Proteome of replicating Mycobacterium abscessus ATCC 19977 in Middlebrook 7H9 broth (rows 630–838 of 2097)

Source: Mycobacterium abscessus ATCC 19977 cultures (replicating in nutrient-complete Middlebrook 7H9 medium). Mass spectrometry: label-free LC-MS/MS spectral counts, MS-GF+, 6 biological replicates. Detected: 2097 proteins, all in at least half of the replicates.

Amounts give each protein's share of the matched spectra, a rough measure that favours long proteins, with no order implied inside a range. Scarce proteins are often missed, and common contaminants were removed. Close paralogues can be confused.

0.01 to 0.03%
gene,accession,protein
aroA,B1MF16,3-phosphoshikimate 1-carboxyvinyltransferase
coaBC,B1MCC9,Coenzyme A biosynthesis bifunctional protein CoaBC
coaD,B1MDL6,Phosphopantetheine adenylyltransferase
cpfC,B1MC29,Coproporphyrin III ferrochelatase
cysH,B1MN34,Adenosine 5'-phosphosulfate reductase
def,B1MIN9,Peptide deformylase
der,B1MB32,GTPase Der
dnaA,B1MDH6,Chromosomal replication initiator protein DnaA
dnaG,B1MN81,DNA primase
dnaX,B1MFK8,DNA polymerase III subunit gamma/tau
era,B1MN45,GTPase Era
fmt,B1MCB9,Methionyl-tRNA formyltransferase
fni,B1MDJ9,Isopentenyl-diphosphate delta-isomerase
glmS,B1MG72,Glutamine--fructose-6-phosphate aminotransferase [isomerizing]
guaB,B1MG50,Inosine-5'-monophosphate dehydrogenase
hemL,B1MHH1,"Glutamate-1-semialdehyde 2,1-aminomutase"
hisB,B1MBX7,Imidazoleglycerol-phosphate dehydratase
hisC,B1MBX8,Histidinol-phosphate aminotransferase
hisG,B1MPG2,ATP phosphoribosyltransferase
hisI,B1MBX2,Phosphoribosyl-AMP cyclohydrolase
hisS,B1MCI0,Histidine--tRNA ligase
ilvA,B1MC00,L-threonine dehydratase
ispH,B1MKQ3,4-hydroxy-3-methylbut-2-enyl diphosphate reductase
lepA,B1MN13,Elongation factor 4
leuD,B1MDQ0,3-isopropylmalate dehydratase small subunit
lexA,B1MCZ5,LexA repressor
lnt,B1MAL6,Apolipoprotein N-acyltransferase
lysA,B1MLU3,Diaminopimelate decarboxylase
MAB_0033c,B1ME71,Serine/threonine-protein kinase PknB
MAB_0034c,B1ME72,non-specific serine/threonine protein kinase
MAB_0038c,B1ME76,Possible forkhead-associated protein
MAB_0062,B1ME98,Pyridine nucleotide-disulphide oxidoreductase family
MAB_0088c,B1MEC4,Oxidoreductase
MAB_0105c,B1MEE1,Probable oxidoreductase
MAB_0147c,B1MEI3,ESX secretion-associated protein EspG
MAB_0165,B1MEK1,Acyltransferase
MAB_0176,B1MEL2,Antigen 85-A
MAB_0185c,B1MEM1,Probable arabinosyltransferase B
MAB_0192c,B1MEM8,Probable oxidoreductase
MAB_0199,B1MEN5,"Probable phosphoesterase, PA-phosphatase related protein"
MAB_0217c,B1MEQ3,cysteine desulfurase
MAB_0222c,B1MFC2,DNA-binding protein
MAB_0267,B1MFG7,tRNA adenosine deaminase
MAB_0318c,B1MFL7,MurNAc-LAA domain-containing protein
MAB_0328,B1MFM7,Acyl-CoA dehydrogenase
MAB_0366,B1MFR5,Luciferase-like domain-containing protein
MAB_0410c,B1MFV9,Probable anion transporter ATPase
MAB_0421,B1MFX0,Possible membrane-associated serine protease
MAB_0485,B1MGQ0,Oxidoreductase
MAB_0507,B1MGS2,Diacylglycerol O-acyltransferase
MAB_0510c,B1MGS5,Probable non-ribosomal peptide synthase
MAB_0535,B1MGV0,Dihydropteroate synthase
MAB_0539,B1MGV4,Conserved hypothetical transmembrane protein
MAB_0572,B1MGY6,Uncharacterized tRNA/rRNA methyltransferase MAB_0572
MAB_0577c,B1MGZ1,ABC transporter solute binding protein
MAB_0626,B1MH40,4-hydroxy-2-oxovalerate aldolase 1
MAB_0630,B1MH44,CobQ/CobB/MinD/ParA nucleotide binding domain-containing protein
MAB_0640c,B1MH54,Molybdopterin molybdenumtransferase
MAB_0730c,B1MI04,Aminomethyltransferase folate-binding domain-containing protein
MAB_0782,B1MI56,Bacteriophage protein
MAB_0955c,B1MJ91,histidine kinase
MAB_0960,B1MJ96,Metallo-beta-lactamase domain-containing protein
MAB_0962,B1MJ98,Probable cation-transporting ATPase E
MAB_1026c,B1MJG0,MPT63-like domain-containing protein
MAB_1052c,B1MJI6,Uncharacterized protein
MAB_1054,B1MJI8,ATP-dependent DNA helicase
MAB_1072c,B1MJK6,Pobable propionyl-CoA carboxylase beta subunit AccD2
MAB_1074c,B1MJK8,Exopolyphosphatase
MAB_1078,B1MK76,Serine protease
MAB_1079,B1MK77,Molybdopterin biosynthesis protein
MAB_1099c,B1MK96,DGQHR domain-containing protein
MAB_1125c,B1MKC1,"Hypothetical acetyltransferase, GNAT family"
MAB_1129,B1MKC5,Probable deoxyribonuclease TatD
MAB_1151,B1MKE7,Intersectin-EH binding protein Ibp1
MAB_1180c,B1MKH6,Transmembrane protein
MAB_1232c,B1MKM8,Probable cholesterol oxidase ChoD
MAB_1235,B1MKN1,CalR9 protein
MAB_1312,B1MLH3,Beta-lactamase-like
MAB_1319,B1MLI0,FO synthase
MAB_1366c,B1MLM5,Iron-sulfur cluster carrier protein
MAB_1407c,B1MLR6,Probable oxidoreductase
MAB_1425,B1MLT4,Uncharacterized protein
MAB_1489,B1MLZ8,Probable acyl-CoA ligase FadD
MAB_1491,B1MM00,DUF4194 domain-containing protein
MAB_1529c,B1MMQ3,N-terminal of MaoC-like dehydratase domain-containing protein
MAB_1537c,B1MMR0,Short chain dehydrogenase/reductase
MAB_1577c,B1MMV0,DUF1542 domain-containing protein
MAB_1604,B1MMX7,Probable folylpolyglutamate synthase FolC
MAB_1668,B1MN41,PhoH-like protein
MAB_1676,B1MN49,Isoprenyl transferase
MAB_1727c,B1MNB1,Bacteriophage protein
MAB_1840c,B1MNM2,Beta-glucanase
MAB_1917,B1MNU9,Diacylglycerol O-acyltransferase
MAB_1940c,B1MNX2,Integral membrane protein
MAB_1987,B1MP18,Phospho-2-dehydro-3-deoxyheptonate aldolase
MAB_1992c,B1MP23,Probable polyprenyl synthetase
MAB_2084,B1MPB4,alcohol dehydrogenase
MAB_2102,B1MPD2,Probable peptidase
MAB_2170,B1MAI0,Proteasome accessory factor PafA2
MAB_2191c,B1MAK1,Probable 5'-3' exonuclease
MAB_2192,B1MAK2,Probable dipeptidase PepE
MAB_2294c,B1MAV4,Probable monooxygenase
MAB_2302,B1MAW2,"Probable conserved membrane protein, MmpS"
MAB_2303,B1MAW3,"Membrane protein, MmpL"
MAB_2314c,B1MAX4,Beta-lactamase-like
MAB_2356,B1MB16,Tetratrico peptide repeat group 5 domain-containing protein
MAB_2367,B1MB27,AAA domain-containing protein
MAB_2389,B1MB49,Possible fumarate reductase/succinate dehydrogenase
MAB_2449,B1MBA9,Luciferase-like domain-containing protein
MAB_2477c,B1MBD7,Probable monooxygenase
MAB_2618,B1MBS8,Nucleic-acid-binding protein containing a Zn-ribbon
MAB_2619,B1MBS9,Probable lipid-transfer protein Ltp1 (Thiolase?)
MAB_2696c,B1MC05,DNA-directed DNA polymerase
MAB_2717c,B1MC25,CBS domain-containing protein
MAB_2724c,B1MC32,VWFA domain-containing protein
MAB_2729c,B1MC37,Uncharacterized protein
MAB_2734c,B1MC42,Lipoprotein
MAB_2736c,B1MC44,"Probable macrolide ABC transporter, ATP-binding protein"
MAB_2740c,B1MC48,Probable oxidoreductase
MAB_2744c,B1MC52,MIP18 family-like domain-containing protein
MAB_2797c,B1MCA5,Riboflavin synthase alpha chain
MAB_2798c,B1MCA6,Uncharacterized protein
MAB_2874,B1MCI2,Probable peptidyl-prolyl cis-trans isomerase
MAB_2881c,B1MCI9,Preprotein translocase subunit YajC
MAB_2997c,B1MCV4,RecG wedge domain-containing protein
MAB_3002c,B1MCV9,DUF3710 domain-containing protein
MAB_3008,B1MCW5,Probable polyphosphate glucokinase PpgK
MAB_3032,B1MCY9,Probable soluble pyridine nucleotide transhydrogenase
MAB_3035,B1MCZ2,"Trans-2,3-dihydro-3-hydroxyanthranilate isomerase"
MAB_3050,B1MD07,"Glutamate ABC transporter, ATP-binding protein"
MAB_3063,B1MD20,"Limonene-1,2-epoxide hydrolase domain-containing protein"
MAB_3080,B1MD37,Antibiotic biosynthesis monooxygenase
MAB_3093c,B1MD49,Transmembrane protein
MAB_3100,B1MD56,Alanine dehydrogenase
MAB_3123,B1MD79,Acyl-CoA dehydrogenase
MAB_3143c,B1MD99,uroporphyrinogen-III C-methyltransferase
MAB_3157c,B1MDB3,Possible magnesium-chelatase
MAB_3234,B1MDJ1,Probable D-alanyl-D-alanine carboxypeptidase DacB
MAB_3250c,B1MDK7,Probable transcriptional regulatory protein KdpE
MAB_3271,B1MDM8,Luciferase-like domain-containing protein
MAB_3299c,B1MDQ6,"2-hydroxyhepta-2,4-diene-1,7-dioate isomerase"
MAB_3365,B1MDX2,"1,4-alpha-glucan-branching protein"
MAB_3390,B1MDZ7,Probable FeIII-dicitrate-binding periplasmic lipoprotein
MAB_3420c,B1ME27,Short-chain dehydrogenase/reductase
MAB_3447c,B1MER7,Lipase/esterase
MAB_3450c,B1MES0,Probable phosphoglucomutase PgmA
MAB_3470c,B1MEU0,acetolactate synthase
MAB_3488,B1MEV8,Secreted protein
MAB_3501,B1MEX1,Hydrolase
MAB_3506c,B1MEX6,Short-chain dehydrogenase/reductase
MAB_3534,B1MF04,Possible phosphoglycerate mutase EntD
MAB_3540c,B1MF10,Probable two component sensor kinase
MAB_3550c,B1MF20,Uncharacterized protein
MAB_3608,B1MF77,F420-0:gamma-glutamyl ligase
MAB_3625c,B1MF93,Conserved hypothetical transmembrane protein
MAB_3650,B1MFB8,TetR-family transcriptional regulator
MAB_3657,B1MFY6,Gamma-glutamylcyclotransferase
MAB_3659c,B1MFY8,Peptidase M20 domain-containing protein 2
MAB_3661,B1MFZ0,Probable phosphomannomutase PmmB
MAB_3664,B1MFZ3,NlpC/P60 domain-containing protein
MAB_3698,B1MG27,"ABC transporter, ATP-binding protein"
MAB_3748,B1MG77,Luciferase-like oxidoreductase
MAB_3765,B1MG94,cutinase
MAB_3777,B1MGA7,Band 7 protein
MAB_3801c,B1MGD1,VCBS repeat-containing protein
MAB_3823,B1MGF3,Pyridoxamine 5'-phosphate oxidase
MAB_3934c,B1MHC7,"Possible hydrolase, alpha/beta fold"
MAB_4119,B1MIH1,Carboxymuconolactone decarboxylase-like domain-containing protein
MAB_4163c,B1MIL5,Probable fatty-acid-CoA ligase FadD
MAB_4185c,B1MIN7,Tuberculin related peptide
MAB_4246,B1MIU8,Na+/H+ antiporter
MAB_4282c,B1MIY4,Isoniazid inductible gene protein IniC
MAB_4292,B1MIZ4,"Transcriptional regulator, LuxR family"
MAB_4294,B1MIZ6,Probable aspartate aminotransferase AspC
MAB_4300,B1MJL6,"Hydrolase, alpha/beta fold"
MAB_4324c,B1MJN9,"Acetyltransferase, GNAT"
MAB_4336,B1MJQ1,Probable acyl-CoA dehydrogenase FadE
MAB_4467,B1MK29,YbaB/EbfC family DNA-binding protein
MAB_4525,B1MKU9,Lipid/polyisoprenoid-binding YceI-like domain-containing protein
MAB_4536,B1MKW0,Probable zinc metalloprotease
MAB_4585c,B1ML09,Putative S-adenosyl-L-methionine-dependent methyltransferase MAB_4585c
MAB_4587c,B1ML11,Putative S-adenosyl-L-methionine-dependent methyltransferase MAB_4587c
MAB_4603c,B1ML27,Probable oxidoreductase
MAB_4607c,B1ML31,Putative S-adenosyl-L-methionine-dependent methyltransferase MAB_4607c
MAB_4691c,B1MLB4,Probable non-ribosomal peptide synthetase PstA
MAB_4901c,B1MMI4,peptidoglycan glycosyltransferase
MAB_4950c,B1MN92,"Chromosome partitioning protein/ cobyrinic acid a,c-diamide synthase"
murD,B1MP35,UDP-N-acetylmuramoylalanine--D-glutamate ligase
nadK,B1MB20,NAD kinase
pafA,B1MAJ3,Pup--protein ligase
pgi,B1MJI5,Glucose-6-phosphate isomerase
pth,B1MKD8,Peptidyl-tRNA hydrolase
purF,B1MHY7,Amidophosphoribosyltransferase
purK,B1MF88,N5-carboxyaminoimidazole ribonucleotide synthase
purT,B1MKI7,Formate-dependent phosphoribosylglycinamide formyltransferase
pyrD,B1MPD4,Dihydroorotate dehydrogenase (quinone)
recF,B1ME43,DNA replication and repair protein RecF
rimP,B1MD92,Ribosome maturation factor RimP
rpe,B1MCB7,Ribulose-phosphate 3-epimerase
rplB,B1MGE7,Large ribosomal subunit protein uL2
rsfS,B1MMZ5,Ribosomal silencing factor RsfS
secF,B1MCI7,Protein-export membrane protein SecF
thrB,B1MLU6,Homoserine kinase
thyX,B1MD42,Flavin-dependent thymidylate synthase
trpB,B1MBV3,Tryptophan synthase beta chain
tyrS,B1MB14,Tyrosine--tRNA ligase
ureC,B1MB85,Urease subunit alpha
ureG,B1MB87,Urease accessory protein UreG
uvrB,B1MAW8,UvrABC system protein B